== Slc22a3 – Solute carrier family 22 member 3 in Mus musculus ==

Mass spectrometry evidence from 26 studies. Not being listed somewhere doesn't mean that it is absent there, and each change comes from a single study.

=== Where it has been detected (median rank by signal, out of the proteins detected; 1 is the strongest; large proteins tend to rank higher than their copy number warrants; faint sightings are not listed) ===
  gonadal white adipocytes [rank 460 of 7600 (1 study)]
  subcutaneous adipose tissue [rank 1400 of 6200 (2 studies, 1300 to 1500)]
  aorta [rank 1100 of 4000 (2 studies, 720 to 1500)]
  epididymal white adipose tissue [rank 1400 of 6200 (3 studies, 1200 to 2900)]
  adipose tissue [rank 1500 of 6500 (1 study)]
  visceral adipose tissue [rank 1500 of 6300 (2 studies, 1400 to 1700)]
  subcutaneous white adipose tissue [rank 1800 of 6900 (2 studies, 1500 to 2000)]
  brown adipose tissue [rank 2000 of 5600 (6 studies, 1300 to 3200)]
  blood progenitor cells [rank 3700 of 8300 (1 study)]
  kidney glomerulus [rank 4200 of 8800 (1 study)]
  sciatic nerve [rank 4400 of 7000 (3 studies, 4100 to 4500)]
  liver [rank 5200 of 8600 (3 studies, 2000 to 5500)]
  striatum [rank 5500 of 8800 (1 study)]
  thymus [rank 5300 of 8000 (1 study)]
  lung [rank 6100 of 9700 (1 study)]

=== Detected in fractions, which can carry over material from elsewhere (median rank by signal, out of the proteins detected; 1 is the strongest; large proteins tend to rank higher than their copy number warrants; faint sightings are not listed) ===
  gonadal white adipocytes, culture medium [rank 1300 of 6900 (1 study)]

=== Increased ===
  inguinal white adipose tissue of adult male C57BL/6J mice | high-fat diet-induced obesity vs chow-fed control | 1.8x (n=5)
  liver of mice | liver-specific Lonp1 knockout vs wild type | 2.8x (n=3)

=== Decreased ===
  FACS-sorted blood progenitor cells from mice | GATA-2 -77 enhancer mutant vs wild type | 1.6x (n=3)
  medium conditioned for 24 h by gonadal white adipose tissue adipocytes from high-fat-diet-fed mice | medium from Atg7 knockout adipocytes vs medium from wild type adipocytes, both on high-fat diet | 2.3x (n=4)
  sciatic nerve of 4-week-old male mice | spared nerve injury vs sham surgery, 14 days after | 1.6x (n=6)
  subcutaneous white adipose tissue of male C57BL/6J mice | cold (5 °C) vs thermoneutral (30 °C), 3 weeks | 1.7x (n=5)